RPL33A, Large ribosomal subunit protein eL33A, Saccharomyces cerevisiae

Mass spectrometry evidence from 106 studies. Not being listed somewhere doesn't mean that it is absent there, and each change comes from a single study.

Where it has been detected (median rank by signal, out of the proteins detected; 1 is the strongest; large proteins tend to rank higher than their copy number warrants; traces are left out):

cultured cells [no. 240 of 2800 (85 studies, middle half 110 to 410)]
meiotic cells [no. 320 of 2600 (1 study)]
yeast bread (Triticum aestivum with Saccharomyces cerevisiae) [no. 510 of 1400 (1 study)]

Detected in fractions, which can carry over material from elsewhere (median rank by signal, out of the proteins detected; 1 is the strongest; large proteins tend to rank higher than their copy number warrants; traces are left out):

cultured cells, 78,000 g pellet [no. 73 of 2800 (1 study)]
cultured cells, insoluble fraction [no. 78 of 3000 (2 studies, 77 to 78)]
cultured cells, 24,000 g pellet [no. 88 of 3400 (1 study)]
cultured cells, 12,000 g pellet [no. 98 of 3600 (1 study)]
cultured cells, 1,000 g pellet [no. 100 of 3900 (1 study)]
cultured cells, 3,000 g pellet [no. 110 of 3900 (1 study)]
cultured cells, 6,000 g pellet [no. 110 of 4000 (1 study)]
cultured cells, cytosol [no. 110 of 2600 (1 study)]
cultured cells, polysome fraction F4 [no. 69 of 810 (1 study)]
cultured cells, polysome fraction F3 [no. 72 of 840 (1 study)]
cultured cells, size-exclusion fraction 6 (high molecular weight) [no. 61 of 580 (1 study)]
cultured cells, size-exclusion fraction 5 (high molecular weight) [no. 64 of 610 (1 study)]
cultured cells, monosome fraction F1 [no. 83 of 1000 (1 study)]
cultured cells, soluble fraction [no. 130 of 2200 (4 studies, 100 to 160)]
cultured cells, heavy polysome fraction F5 [no. 72 of 680 (1 study)]
cultured cells, polysome fraction F2 (disomes) [no. 86 of 920 (1 study)]
cultured cells, pellet fraction (high molecular weight complexes) [no. 110 of 830 (1 study)]
cultured cells, ribosomes [no. 250 of 1900 (1 study)]
cultured cells, vacuoles [no. 270 of 2000 (1 study)]
cultured cells, mitochondria [no. 340 of 3000 (3 studies, 210 to 610)]
cultured cells, nucleus [no. 460 of 3400 (2 studies, 190 to 730)]
cultured cells, vacuolar membrane [no. 460 of 2600 (1 study)]
cultured cells, chromatin [no. 680 of 4300 (2 studies, 350 to 1000)]

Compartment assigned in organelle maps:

ribosome [yeast cells]

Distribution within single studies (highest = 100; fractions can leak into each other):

fractions of cultured cells: 100 kDa filter retentate 100, 30 kDa filter retentate 1
fractions of cultured cells: 78,000 g pellet 100, 24,000 g pellet 37, 1,000 g pellet 27, cytosol 26, down to 6,000 g pellet 19

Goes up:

chromatin fraction of alpha-factor G1-arrested Saccharomyces cerevisiae cells | Zeocin vs untreated, in wild-type cells | 1.4x (n=3)
sucrose gradient fractions of formaldehyde-crosslinked cytoplasmic extracts from Saccharomyces cerevisiae BY4741 cells | 0.45 mM H2O2 (15 min) vs untreated, monosome fraction | 4.9x (n=4)
sucrose gradient fractions of formaldehyde-crosslinked cytoplasmic extracts from Saccharomyces cerevisiae BY4741 cells | 10 mM 3-AT (15 min) vs untreated, monosome fraction | 5.2x (n=4)
Saccharomyces cerevisiae cells | 2 h recovery vs YPE growth, wild type | 1.7x (n=3)

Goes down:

wild-type Saccharomyces cerevisiae cells grown in SCD medium | tunicamycin (4 h) vs untreated | 1.8x (n=4)
wild-type Saccharomyces cerevisiae cells grown in SCD medium | rpn4 deletion vs wild type, both untreated | 1.6x (n=4)
Saccharomyces cerevisiae chemostat cultures at dilution rate 0.2 per hour | nitrogen limitation (C/N 30) vs carbon limitation | 2.1x (n=2)
Saccharomyces cerevisiae chemostat cultures at dilution rate 0.2 per hour | nitrogen limitation (C/N 50) vs carbon limitation | 2.3x (n=2)
Saccharomyces cerevisiae cells | 42 °C for 60 min vs 25 °C, Hsf1-depleted Msn2/4-deleted cells | 2.3x (n=3)
diploid SK1 budding yeast cells | 10 h vs 0 h in sporulation medium | 1.7x (n=3)
Saccharomyces cerevisiae BY4741 cells grown in YPD | 41°C for 4 h vs 25°C, in wild-type | 1.6x (n=3)
clarified lysate of Saccharomyces cerevisiae BY4742 cells from log-phase culture | desiccated and rehydrated soluble fraction vs total lysate | 1.7x (n=3)
whole-cell homogenate of Saccharomyces cerevisiae (strain SSY122) cells grown in SCD medium | 8 mM DTT (2 h) vs untreated | 1.7x (n=3)
Saccharomyces cerevisiae cells | ethanol vs glucose as carbon source, wild type | 1.6x (n=4)

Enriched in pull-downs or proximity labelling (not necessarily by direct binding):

anti-myc immunoprecipitates from Saccharomyces cerevisiae cells | Nhp2-myc pull-down vs control pull-down | 4.9x (n=3)
anti-Myc pull-downs from Saccharomyces cerevisiae cells | Myc-tagged wild-type Stm1 pull-down vs control pull-down | 14x (n=3)
anti-Myc pull-downs from Saccharomyces cerevisiae cells | Myc-tagged N-terminal deletion Stm1 pull-down vs control pull-down | 9.9x (n=3)
TAP pull-downs from Saccharomyces cerevisiae BY4741 cells grown in YPD | Prp43-TAP pull-down vs untagged control pull-down | 3.9x (n=4)
anti-FLAG pull-downs from Saccharomyces cerevisiae cells | FLAG-tagged Jlp2 pull-down vs HA-tagged Jlp2 control | 5.1x (n=4)
anti-FLAG pull-downs from lysed mitochondria of Saccharomyces cerevisiae | Phb2-FLAG pull-down vs untagged wild-type control, LDS elution | 9.6x (n=3)